**AP2A1 (AP-2 complex subunit alpha) in Bos taurus [A0A3Q1LVF9]**

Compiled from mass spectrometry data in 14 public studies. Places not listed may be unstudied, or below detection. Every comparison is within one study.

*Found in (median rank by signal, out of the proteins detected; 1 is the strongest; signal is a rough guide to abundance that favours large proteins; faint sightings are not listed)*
arcuate nucleus — #110 of 4300 (1 study)
cerebral cortex — #70 of 1200 (1 study)
granulosa cells — #200 of 4100 (1 study)
endometrial epithelial cells — #200 of 1700 (1 study)
kidney — #570 of 5200 (1 study)
MDBK cells — #700 of 3100 (1 study)
MDBK cells (Bos taurus with Caprine alphaherpesvirus 1) — #720 of 3100 (1 study)
blastocyst — #580 of 2000 (1 study)
rumen epithelium — #940 of 3000 (1 study)
myoblasts — #1300 of 4800 (1 study)
anterior pituitary — #1200 of 3800 (1 study)
submandibular gland — #1100 of 3100 (1 study)
testis — #1400 of 4400 (1 study)
corpus luteum — #920 of 1700 (1 study)

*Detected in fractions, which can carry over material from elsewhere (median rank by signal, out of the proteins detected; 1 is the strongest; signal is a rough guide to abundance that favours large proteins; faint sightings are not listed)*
rod outer segments, membranes — #420 of 2900 (1 study)

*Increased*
primary bovine myoblast lines derived from skeletal muscle and expanded in culture; conventional differentiation medium vs undifferentiated myoblasts in myoblast medium: 1.5-fold (n=2)

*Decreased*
corpus luteum of German Fleckvieh dairy cows; estrous cycle day 8-12 vs day 5-7: 2.4-fold (n=8)